Mus musculus Wdr54 (WD repeat-containing protein 54)

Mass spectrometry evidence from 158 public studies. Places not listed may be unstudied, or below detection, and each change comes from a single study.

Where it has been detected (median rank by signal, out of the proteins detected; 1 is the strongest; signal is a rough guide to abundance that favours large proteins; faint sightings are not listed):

midbrain: no. 810 of 5100 (1 study)
round spermatids: no. 970 of 6100 (2 studies, 960 to 980)
nucleus accumbens: no. 1200 of 5400 (1 study)
hypothalamus: no. 1700 of 6200 (6 studies, 1200 to 2400)
olfactory bulb: no. 1300 of 3200 (2 studies, 600 to 2000)
testis: no. 1800 of 5500 (8 studies, middle half 1500 to 3400)
dentate gyrus: no. 1600 of 3800 (2 studies, 1600 to 1700)
cerebral cortex: no. 2300 of 6600 (9 studies, middle half 2100 to 2500)
nucleus pulposus: no. 1900 of 4300 (1 study)
frontal cortex: no. 1900 of 4200 (1 study)
striatum: no. 2200 of 5400 (6 studies, 670 to 4800)
spinal cord stem cell cultures: no. 2600 of 7700 (1 study)
MIN6 cells: no. 2800 of 8300 (1 study)
forebrain: no. 2700 of 7600 (1 study)
ventral tegmental area: no. 1800 of 3200 (1 study)
hippocampus: no. 2200 of 4900 (25 studies, middle half 1900 to 2300)
brain: no. 2400 of 5600 (35 studies, middle half 1900 to 2600)
dentate gyrus granule cell layer: no. 2000 of 3700 (1 study)
corpus callosum: no. 2400 of 5100 (2 studies, 1900 to 2900)
brain endothelial cells: no. 2700 of 6400 (2 studies, 1900 to 3500)
astrocytes: no. 3000 of 6800 (2 studies, 2700 to 3200)
cortex: no. 2400 of 4200 (3 studies, 1200 to 3600)
spinal cord: no. 2800 of 5400 (2 studies, 2200 to 3300)
prefrontal cortex: no. 3000 of 6200 (3 studies, 2800 to 3000)
retina: no. 2700 of 4800 (7 studies, 730 to 3200)
hippocampal neurons: no. 3300 of 7300 (2 studies, 2800 to 3900)
spermatocytes: no. 3300 of 7000 (1 study)
cerebellum: no. 3100 of 6000 (3 studies, 2600 to 3100)
hippocampal CA pyramidal cell layer: no. 2400 of 3800 (1 study)
neural retina: no. 3200 of 6200 (2 studies, 3100 to 3300)
cortical neurons: no. 3000 of 5400 (3 studies, 2100 to 3200)
thalamus: no. 3900 of 8800 (1 study)
cortico-hippocampal neurons: no. 2600 of 3800 (1 study)
cortical cultures: no. 2900 of 4200 (1 study)
mini-oocytes: no. 3400 of 6000 (1 study)
cortical cultures (Mus musculus with Human alphaherpesvirus 1): no. 2900 of 4100 (1 study)
spermatogonia: no. 3900 of 7300 (1 study)
LM3 cells: no. 3600 of 5800 (1 study)
neuroblastoma tumor: no. 4300 of 8200 (2 studies, 2600 to 6000)
primary neurons: no. 4600 of 9200 (1 study)
NIH-3T3 cells: no. 3600 of 5700 (1 study)
neural progenitor cells: no. 3900 of 6300 (1 study)
mIMCD3 cells: no. 3700 of 5400 (1 study)
cancer-associated fibroblasts: no. 3800 of 5500 (1 study)
embryonic fibroblasts: no. 4000 of 5900 (4 studies, 2500 to 5200)
dorsal root ganglion: no. 4900 of 8800 (2 studies, 4500 to 5200)
sciatic nerve: no. 4500 of 7000 (3 studies, 2800 to 4500)
embryo head: no. 4600 of 7400 (1 study)
spinal cord macrophages: no. 4900 of 8400 (1 study)
lung: no. 4800 of 7900 (3 studies, 2300 to 5200)
thoracic aorta: no. 4900 of 7900 (1 study)
lung fibroblasts: no. 4700 of 7100 (1 study)
BV-2 cells: no. 5300 of 8100 (1 study)
kidney: no. 6900 of 11000 (1 study)
liver: no. 7200 of 11000 (1 study)

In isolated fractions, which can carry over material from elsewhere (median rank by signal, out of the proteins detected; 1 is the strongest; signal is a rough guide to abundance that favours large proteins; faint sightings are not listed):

hippocampus, cytosol: no. 1500 of 7800 (1 study)
cerebral cortex, cytosol: no. 1500 of 8200 (1 study)

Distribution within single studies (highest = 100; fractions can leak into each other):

cerebral cortex 100, hippocampus 93, cerebellum 39
brain 100, kidney 23, liver 20
brain 100, lung 13, large intestine 12, stomach 10, down to gonadal adipose tissue 8
dorsal spinal cord 100, sciatic nerve 89, dorsal root ganglion 41, paw skin 12
fractions of neural stem cells: cytosol 100, whole 54

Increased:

brain of C57BL/6J mice | 4 weeks vs 1 week of age | 1.7-fold (n=9)
cultured Kras-driven mouse cancer cells (PMXS vector control line) | 24 h starvation vs untreated | 1.4-fold (n=3)
RAW264.7-Dox-Cas9 mouse macrophage cells with Cas9 induced by doxycycline | Psmb7 knockout vs ROSA control knockout, both stimulated with LPS | 1.6-fold (n=3)
sciatic nerve of C57BL/6J mice | 14-week-old vs 4-week-old females | 1.7-fold (n=3)
sorted male germ cells from mouse testis | early pachytene vs zygotene spermatocytes | 2.2-fold (n=3)

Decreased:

in vitro activated cytotoxic T lymphocytes from mouse, maintained in IL-2 | Usp30 knockout vs wild type, both restimulated with anti-CD3 for 4.5 h plus cycloheximide | 1.5-fold (n=4)
testis of 11-month-old male mice | human aromatase overexpression (AROM+) vs wild type | 2.1-fold (n=3)

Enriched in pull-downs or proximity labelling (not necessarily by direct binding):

streptavidin pull-downs of TurboID-biotinylated proteins from hippocampus-cortex of adult C57BL/6J mice expressing TurboID in neurons after 5 days of biotin in drinking water | BIN1 isoform 1-TurboID vs cytosolic TurboID proximity labeling | 2.8-fold (n=9)

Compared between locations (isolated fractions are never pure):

Mus musculus | brain capillary fraction vs whole brain lysate | 1.9-fold higher (n=4)
Mus musculus | isolated brain endothelial cells vs full brain tissue | 2.7-fold lower (n=4)
Mus musculus | dorsal spinal cord vs dorsal root ganglia | 2.4-fold higher (n=6)
Mus musculus | kidney vs brain | 4.4-fold lower (n=2)
Mus musculus | liver vs brain | 5.2-fold lower (n=2)
mouse neural stem cells | nucleus vs whole cell input | quantified only in whole cell input (n=4)
mouse neural stem cells | nucleus vs cytosol | quantified only in cytosol (n=4)
Mus musculus | outer nuclear layer vs photoreceptor segments, in control mice | 2.1-fold lower (n=6)